PF3D7_1345600, Inner membrane complex protein in Plasmodium falciparum

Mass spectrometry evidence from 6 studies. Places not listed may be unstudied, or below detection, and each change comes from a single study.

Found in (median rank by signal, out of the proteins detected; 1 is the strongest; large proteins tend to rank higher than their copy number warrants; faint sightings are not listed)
- cultured cells  #1100 of 3800 (2 studies, 700 to 1500)
- gametocytes  #1200 of 3300 (2 studies, 1000 to 1500)
- cultured cells (Plasmodium falciparum with Homo sapiens)  #1400 of 2500 (1 study)

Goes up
- GID1 knockout vs wild type — Plasmodium falciparum parasites in cultured human red blood cells, whole cell lysate — 2x (n=5)
- GID2 knockout vs wild type — Plasmodium falciparum parasites in cultured human red blood cells, whole cell lysate — 3.5x (n=5)

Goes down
- GD1 knockout vs wild type, day 3 — Plasmodium falciparum gametocytes in cultured human red blood cells — 2.4x (n=5)
- GD1 knockout vs wild type, day 5 — Plasmodium falciparum gametocytes in cultured human red blood cells — 2.9x (n=5)
- DPL deletion vs wild type, day 6 — Plasmodium falciparum IGP2 gametocytes in cultured human red blood cells — 1.5x (n=4)

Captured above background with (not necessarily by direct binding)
- PhIL1-BirA-GFP with biotin vs wild-type 3D7 with biotin — streptavidin pull-downs from Plasmodium falciparum PfPhIL1-BirA-GFP blood-stage parasites vs streptavidin pull-downs from Plasmodium falciparum 3D7 blood-stage parasites — 4.8x (n=2)
- PhIL1-BirA-GFP with biotin vs wild-type 3D7 with biotin — streptavidin pull-downs from Plasmodium falciparum PfPhIL1-BirA-GFP blood-stage parasites, biotinylated peptide eluate vs streptavidin pull-downs from Plasmodium falciparum 3D7 blood-stage parasites, biotinylated peptide eluate — 4.9x (n=2)
- PfFBXO1-TurboID with biotin vs without biotin — streptavidin pull-downs from PfFBXO1-TurboID Plasmodium falciparum schizonts — 5.4x (n=3)